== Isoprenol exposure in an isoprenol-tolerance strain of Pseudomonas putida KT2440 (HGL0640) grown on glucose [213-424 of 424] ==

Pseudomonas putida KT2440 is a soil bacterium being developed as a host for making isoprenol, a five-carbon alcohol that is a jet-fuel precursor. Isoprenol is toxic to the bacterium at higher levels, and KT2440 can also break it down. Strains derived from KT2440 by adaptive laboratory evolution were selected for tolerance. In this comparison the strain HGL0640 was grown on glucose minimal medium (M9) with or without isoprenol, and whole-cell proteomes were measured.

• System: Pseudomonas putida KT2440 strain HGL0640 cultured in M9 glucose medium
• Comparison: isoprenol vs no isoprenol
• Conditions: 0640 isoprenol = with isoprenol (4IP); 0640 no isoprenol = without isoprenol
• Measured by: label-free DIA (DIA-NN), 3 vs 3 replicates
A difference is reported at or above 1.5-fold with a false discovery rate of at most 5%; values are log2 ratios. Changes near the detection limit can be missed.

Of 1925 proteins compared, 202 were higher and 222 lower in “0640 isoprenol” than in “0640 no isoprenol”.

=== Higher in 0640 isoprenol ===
• Protease HtpX (htpX): +1.1, 3/3 agree
• Glutamate / aspartate ABC transporter-permease subunit (gltJ): +1.1, 3/3 agree
• ABC-type dipeptide transporter (yejF): +1.1, 3/3 agree
• Osmoprotectant NAGGN system M42 family peptidase (PP_1748): +1.1, 3/3 agree
• Transcriptional regulator, MarR family (PP_4515): +1.1, 3/3 agree
• Biotin synthase (bioB): +1.1, 3/3 agree
• DUF883 domain-containing protein (PP_0085): +1.1, 3/3 agree
• Beta-monoglucosyldiacylglycerol synthase (PP_1526): +1.1, 3/3 agree
• Propionyl-CoA:succinate CoA transferase (scpC): +1.0, 3/3 agree
• Quorum-sensing-regulated virulence factor (PP_1633): +1.0, 3/3 agree
• Tim44-like domain-containing protein (PP_5353): +1.0, 3/3 agree
• NADH-quinone oxidoreductase subunit A (nuoA): +1.0, 3/3 agree
• 3-ketoacyl-CoA thiolase (fadA): +1.0, 3/3 agree
• acnA: +1.0, 3/3 agree
• Metal-binding protein (PP_5378): +1.0, 3/3 agree
• copA: +1.0, 3/3 agree
• Pantothenate synthetase (panC): +1.0, 3/3 agree
• Protein tas (tas): +1.0, 3/3 agree
• Cytosine deaminase / isoguanine deaminase (codA): +1.0, 3/3 agree
• 2-isopropylmalate synthase (leuA): +1.0, 3/3 agree
• Fatty acid oxidation complex subunit alpha (fadB): +1.0, 3/3 agree
• S-adenosylmethionine synthase (metK): +1.0, 3/3 agree
• Acetolactate synthase (PP_1157): +1.0, 3/3 agree
• DUF6602 domain-containing protein (PP_3707): +1.0, 3/3 agree
• Outer membrane efflux protein (PP_4923): +0.9, 3/3 agree
• Luciferase-like monooxygenase (PP_0088): +0.9, 3/3 agree
• Ketol-acid reductoisomerase (NADP(+)) (ilvC): +0.9, 3/3 agree
• Oxidative and nitrosative stress transcriptional dual regulator (oxyR): +0.9, 3/3 agree
• Sulfate transporter CysZ (cysZ): +0.9, 3/3 agree
• VacJ lipoprotein (vacJ): +0.9, 3/3 agree
• DUF1285 domain-containing protein (PP_1971): +0.9, 3/3 agree
• Phosphoenolpyruvate carboxylase (ppc): +0.9, 3/3 agree
• 2-C-methyl-D-erythritol 2,4-cyclodiphosphate synthase (ispF): +0.9, 3/3 agree
• Probable Fe(2+)-trafficking protein (PP_0285): +0.9, 3/3 agree
• L-serine ammonia-lyase (PP_2930): +0.9, 3/3 agree
• DUF2076 domain-containing protein (PP_4770): +0.9, 3/3 agree
• Metallopeptidase (PP_2238): +0.9, 3/3 agree
• Regulator of flagellation (ycfJ): +0.9, 3/3 agree
• Solute-binding protein family 3/N-terminal domain-containing protein (PP_4200): +0.8, 3/3 agree
• Sulfatase N-terminal domain-containing protein (PP_1838): +0.8, 3/3 agree
• tRNA-dihydrouridine(20/20a) synthase (dusA): +0.8, 3/3 agree
• Electron transfer flavoprotein subunit beta (etfB): +0.8, 3/3 agree
• Molybdenum cofactor biosynthesis protein B (moaB-I): +0.8, 3/3 agree
• AMP nucleosidase (PP_3662): +0.8, 3/3 agree
• trx-1: +0.8, 3/3 agree
• Glutamate dehydrogenase (gdhA): +0.8, 3/3 agree
• Threonylcarbamoyl-AMP synthase (tsaC): +0.8, 3/3 agree
• PhoH-like protein (ybeZ): +0.8, 3/3 agree
• Fe/S biogenesis protein NfuA (nfuA): +0.8, 3/3 agree
• Ornithine carbamoyltransferase (argF): +0.8, 3/3 agree
• Glutathione S-transferase family protein (PP_2474): +0.8, 3/3 agree
• Z-ring associated protein G (PP_1309): +0.8, 3/3 agree
• 5-hydroxyisourate hydrolase (pucM): +0.8, 3/3 agree
• Agglutination protein (tolC): +0.8, 3/3 agree
• Ethanolamine ammonia-lyase large subunit (eutB): +0.8, 3/3 agree
• 5-aminopentanamidase (davA): +0.8, 3/3 agree
• Electron transfer flavoprotein subunit alpha (etfA): +0.8, 3/3 agree
• P-loop guanosine triphosphatase-dependent zinc chaperone (zinU): +0.8, 3/3 agree
• Lipoprotein (PP_2462): +0.8, 3/3 agree
• DUF4214 domain-containing protein (PP_1794): +0.7, 3/3 agree
• Probable septum site-determining protein MinC (minC): +0.7, 3/3 agree
• GSH-dependent disulfide bond oxidoreductase (yghU): +0.7, 3/3 agree
• Glutamate synthase [NADPH] large chain (gltB): +0.7, 3/3 agree
• Argininosuccinate synthase (argG): +0.7, 3/3 agree
• Choline/carnitine/betaine transporter BetTC (betT-III): +0.7, 3/3 agree
• Molybdopterin molybdenumtransferase (moeA): +0.7, 3/3 agree
• Iron-sulfur cluster carrier protein (mrp): +0.7, 3/3 agree
• Ribosomal protein uL3 glutamine methyltransferase (prmB): +0.7, 3/3 agree
• 3-methylmercaptopropionyl-CoA dehydrogenase (PP_0368): +0.7, 3/3 agree
• Glutamate synthase (NADPH) beta subunit (gltD): +0.7, 3/3 agree
• Peptidase M14 domain-containing protein (PP_2364): +0.7, 3/3 agree
• UPF0312 protein PP_4981 (PP_4981): +0.7, 3/3 agree
• Microcin C transporter-periplasmic binding protein (yejA): +0.7, 3/3 agree
• 6,7-dihydropteridine reductase (nfnB): +0.7, 3/3 agree
• Glycerol metabolism activator (agmR): +0.7, 3/3 agree
• Membrane-bound lytic murein transglycosylase (PP_4798): +0.7, 3/3 agree
• S-ureidoglycine aminohydrolase (allE): +0.7, 3/3 agree
• coaBC: +0.7, 3/3 agree
• NADPH-dependent curcumin/dihydrocurcumin reductase (curA): +0.7, 3/3 agree
• Succinate--CoA ligase [ADP-forming] subunit beta (sucC): +0.7, 3/3 agree
• Pyridoxal phosphate homeostasis protein (PP_5094): +0.6, 3/3 agree
• Pyridoxine 5'-phosphate synthase (pdxJ): +0.6, 3/3 agree
• Branched-chain-amino-acid aminotransferase (ilvE): +0.6, 3/3 agree
• rubB: +0.6, 3/3 agree
• UvrABC system protein A (uvrA): +0.6, 3/3 agree
• NADH-dependent flavin oxidoreductase, Oye family (PP_2486): +0.6, 3/3 agree
• Farnesyl diphosphate synthase (ispA): +0.6, 3/3 agree
• serine O-acetyltransferase (PP_0228): +0.6, 3/3 agree
• Alcohol dehydrogenase, zinc-containing (PP_1720): +0.6, 3/3 agree
• Outer membrane porin F (oprF): +0.6, 3/3 agree
• ATP-dependent protease subunit HslV (hslV): +0.6, 3/3 agree
• Oxidoreductase (PP_5273): +0.6, 3/3 agree
• AsnC family transcriptional regulator (PP_4776): +0.6, 3/3 agree
• Gluconate 2-dehydrogenase flavoprotein subunit (PP_3383): +0.6, 3/3 agree
• Peptidyl-prolyl cis-trans isomerase (ppiB): +0.6, 3/3 agree

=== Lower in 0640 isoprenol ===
• YjiS-like domain-containing protein (PP_0153): -1.5, 3/3 agree
• Outer membrane protein, OmpA family (PP_1087): -1.5, 3/3 agree
• L-seryl-tRNA(Sec) selenium transferase (selA): -1.5, 3/3 agree
• Protein kinase (yeaG): -1.5, 3/3 agree
• TIGR02647 family protein (PP_0181): -1.5, 3/3 agree
• Uncharacterized protein (PP_2292): -1.5, 3/3 agree
• Alanine racemase, catabolic (dadX): -1.5, 3/3 agree
• DUF5064 domain-containing protein (PP_0998): -1.5, 3/3 agree
• Flagellar hook protein FlgE (flgE): -1.5, 3/3 agree
• Ubiquinone biosynthesis O-methyltransferase (ubiG): -1.5, 3/3 agree
• Amino acid transporter, periplasmic amino acid-binding protein (PP_3558): -1.5, 3/3 agree
• OmpA family protein (PP_1121): -1.4, 3/3 agree
• ABC efflux transporter, ATP-binding protein (PP_2668): -1.4, 3/3 agree
• DUF1513 domain-containing protein (PP_0908): -1.4, 3/3 agree
• Imelysin-like domain-containing protein (PP_0913): -1.4, 3/3 agree
• Potassium binding protein Kbp (ygaU): -1.4, 3/3 agree
• Azurin (PP_4870): -1.4, 3/3 agree
• Ornithine carbamoyltransferase, catabolic (arcB): -1.4, 3/3 agree
• GfdT protein (PP_2663): -1.4, 3/3 agree
• NADH dehydrogenase (ndh): -1.4, 3/3 agree
• Catalase-related peroxidase (PP_2887): -1.4, 2/2 agree
• SGNH/GDSL hydrolase family protein (PP_2387): -1.3, 3/3 agree
• Aldehyde dehydrogenase (aldB-II): -1.3, 3/3 agree
• ntrC: -1.3, 3/3 agree
• Ribonucleoside-diphosphate reductase subunit beta (nrdB): -1.3, 3/3 agree
• Hydrolase, isochorismatase family (PP_2233): -1.3, 3/3 agree
• Cytochrome c oxidase subunit, cbb3-type (ccoO-II): -1.3, 3/3 agree
• Bacterial virulence domain-containing protein (PP_1201): -1.3, 2/2 agree
• Lipoprotein (PP_4319): -1.3, 3/3 agree
• aspC: -1.3, 3/3 agree
• Class 3 aminotransferase (PP_4154): -1.3, 3/3 agree
• Coproporphyrinogen-III oxidase (hemN): -1.2, 3/3 agree
• Dipeptide ABC transporter-periplasmic binding protein (dppA-II): -1.2, 3/3 agree
• Nucleoside-specific outer membrane channel protein Tsx (PP_4293): -1.2, 3/3 agree
• Quinoprotein glucose dehydrogenase (gcd): -1.2, 3/3 agree
• braF: -1.2, 3/3 agree
• Succinylglutamate desuccinylase (astE): -1.2, 3/3 agree
• Amino acid ABC transporter, periplasmic amino acid-binding protein (PP_4748): -1.1, 3/3 agree
• Quinone reductase (chrR): -1.1, 3/3 agree
• Methyl-accepting chemotaxis transducer (PP_2310): -1.1, 3/3 agree
• NAD(P)H quinone oxidoreductase (PP_3720): -1.1, 3/3 agree
• Mannose/glucose ABC transporter, permease protein (gtsC): -1.1, 3/3 agree
• Alcohol dehydrogenase, zinc-containing (PP_4760): -1.1, 3/3 agree
• Bifunctional uridylyltransferase/uridylyl-removing enzyme (glnD): -1.1, 3/3 agree
• Flagellar secretion chaperone FliS (fliS): -1.1, 3/3 agree
• Methlytransferase, UbiE/COQ5 family (PP_1987): -1.1, 3/3 agree
• Sulfate/thiosulfate import ATP-binding protein CysA (cysA): -1.1, 3/3 agree
• Flagellin (fliC): -1.1, 3/3 agree
• Dipeptide ABC transporter-periplasmic binding protein (dppA-III): -1.1, 3/3 agree
• Transcription regulatory protein (Pca regulon) (pcaR): -1.1, 3/3 agree
• PqqA binding protein 1 (pqqD1): -1.0, 3/3 agree
• Adenylate kinase (adk): -1.0, 3/3 agree
• DUF1329 domain-containing protein (PP_0766): -1.0, 3/3 agree
• Elongation factor Tu-A (tufA): -1.0, 3/3 agree
• Epimerase (kguE): -1.0, 3/3 agree
• PqqA peptide cyclase (pqqE): -1.0, 3/3 agree
• braG: -1.0, 3/3 agree
• 3-oxoacyl-(Acyl-carrier-protein) reductase (PP_0581): -1.0, 3/3 agree
• Ubiquinol--cytochrome c reductase, cytochrome c1 (petC): -1.0, 3/3 agree
• Polyhydroxyalkanoate granule-associated protein GA2 (PP_5007): -1.0, 3/3 agree
• Universal stress protein family (PP_2648): -0.9, 3/3 agree
• Iron ABC transporter, periplasmic iron-binding protein (PP_4881): -0.9, 3/3 agree
• DnaK protein (PP_4849): -0.9, 3/3 agree
• Methylenetetrahydrofolate reductase (metF): -0.9, 3/3 agree
• Response regulator (PP_5324): -0.9, 3/3 agree
• Arginine N-succinyltransferase, subunit alpha (astA-II): -0.9, 3/3 agree
• Dienelactone hydrolase family protein (PP_1184): -0.9, 3/3 agree
• Methyl-accepting chemotaxis transducer (PP_0584): -0.9, 3/3 agree
• Transposase (PP_0637): -0.9, 3/3 agree
• Metalloprotease TldD/E C-terminal domain-containing protein (PP_4950): -0.9, 3/3 agree
• Prolyl oligopeptidase family protein (PP_0375): -0.9, 3/3 agree
• Ribose ABC transporter, periplasmic ribose-binding subunit (rbsB): -0.9, 3/3 agree
• cysteine synthase (PP_1113): -0.9, 3/3 agree
• NLPA lipoprotein (plpB): -0.9, 3/3 agree
• Ubiquinone biosynthesis accessory factor UbiK (ubiK): -0.9, 3/3 agree
• Mannose/glucose ABC transporter, glucose-binding periplasmic protein (gtsA): -0.8, 3/3 agree
• DNA-binding stress protein (dps): -0.8, 3/3 agree
• Pyrroloquinoline-quinone synthase (pqqC): -0.8, 3/3 agree
• UPF0229 protein PP_0396 (PP_0396): -0.8, 3/3 agree
• aruG: -0.8, 3/3 agree
• Mannose/glucose ABC transporter-ATP binding subunit (gtsD): -0.8, 3/3 agree
• Poly(3-hydroxyalkanoate) polymerase 1 (phaA): -0.8, 3/3 agree
• Chemotaxis protein CheA (cheA): -0.8, 3/3 agree
• Cytochrome b (petB): -0.8, 3/3 agree
• Flagellar brake protein YcgR (ycgR): -0.8, 3/3 agree
• Imelysin-like domain-containing protein (PP_0909): -0.8, 3/3 agree
• N(4)-bis(aminopropyl)spermidine synthase C-terminal domain-containing protein (PP_5395): -0.7, 3/3 agree
• arcD: -0.7, 3/3 agree
• Mannose/glucose ABC transporter, permease protein (gtsB): -0.7, 3/3 agree
• tRNA/tmRNA (uracil-C(5))-methyltransferase (trmA): -0.7, 3/3 agree
• Diaminopimelate epimerase (dapF): -0.7, 3/3 agree
• DNA-binding protein HU-alpha (hupA): -0.7, 3/3 agree
• CBS domain-containing protein (PP_0202): -0.7, 3/3 agree
• Rhodanese domain-containing protein (PP_2666): -0.7, 3/3 agree
• Shikimate dehydrogenase (NADP(+)) (aroE): -0.7, 3/3 agree
• NADP-dependent malic enzyme (maeB): -0.7, 3/3 agree
• Methyl-accepting chemotaxis transducer (PP_1488): -0.7, 3/3 agree
• 3-methylmercaptopropionyl-CoA dehydrogenase (PP_0370): -0.7, 3/3 agree
• DUF2782 domain-containing protein (PP_0122): -0.7, 3/3 agree
• Phosphonate transport system-binding protein (ptxB): -0.7, 3/3 agree
• Xenobiotic reductase (PP_1478): -0.7, 3/3 agree
• Adenine deaminase (PP_0591): -0.7, 3/3 agree
• Lysine / arginine / ornithine ABC transporter-periplasmic binding protein (argT): -0.7, 3/3 agree
• ATP-dependent RNA helicase DeaD (deaD): -0.7, 3/3 agree
• Ubiquinol-cytochrome c reductase iron-sulfur subunit (petA): -0.6, 3/3 agree
• Carbohydrate-selective porin (oprB-I): -0.6, 3/3 agree
• ATP synthase gamma chain (atpG): -0.6, 3/3 agree
• Biosynthetic arginine decarboxylase (speA): -0.6, 3/3 agree
• Universal stress protein family (PP_2187): -0.6, 3/3 agree
• Protein-glutamate methylesterase/protein-glutamine glutaminase of group 1 operon (cheB1): -0.6, 3/3 agree
• braC: -0.6, 3/3 agree
• Uncharacterized protein (PP_2277): -0.6, 3/3 agree
• Aminomethyltransferase (gcvT): -0.6, 3/3 agree
• Large ribosomal subunit protein bL32 (rpmF): -0.6, 3/3 agree
• N-succinylglutamate 5-semialdehyde dehydrogenase (astD): -0.6, 3/3 agree
• ATP synthase epsilon chain (atpC): -0.6, 3/3 agree
• Aldehyde dehydrogenase (aldB-I): -0.6, 3/3 agree